High-fat versus control diet: lipids in mouse sciatic nerve at 16 weeks

Male C57BL/6 mice were fed a 60% fat diet or a 10% fat control diet from 5 weeks of age. Sciatic nerves were harvested at 16 weeks and analysed by negative-ion reversed-phase lipidomics. Long-term high-fat feeding in mice causes obesity and a peripheral neuropathy resembling that of prediabetes.

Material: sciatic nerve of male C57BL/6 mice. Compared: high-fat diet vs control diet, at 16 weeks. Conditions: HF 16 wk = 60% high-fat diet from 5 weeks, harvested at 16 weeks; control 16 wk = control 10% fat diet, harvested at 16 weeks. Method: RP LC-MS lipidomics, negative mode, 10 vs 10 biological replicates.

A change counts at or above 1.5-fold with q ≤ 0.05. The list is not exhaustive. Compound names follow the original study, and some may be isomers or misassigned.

Of 318 compounds compared, 6 were higher and none lower in “HF 16 wk” than in “control 16 wk”.

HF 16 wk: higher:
FA 18:2: 2.1x, 10/10 agree; PG 32:0: 1.9x, 10/10 agree; PE P-36:5: 1.8x, 10/10 agree; CL 74:7: 1.7x, 10/10 agree; FA 20:2: 1.6x, 10/10 agree; LPE 18:2: 1.5x, 10/10 agree.

All six listed species are higher on the high-fat diet. They include free linoleic acid (FA 18:2, 2.1-fold), its elongation product FA 20:2, and linoleate-containing LPE 18:2, suggesting more dietary linoleate reaches the nerve. Whole nerve includes epineurial fat, which may contribute to the free fatty acid changes.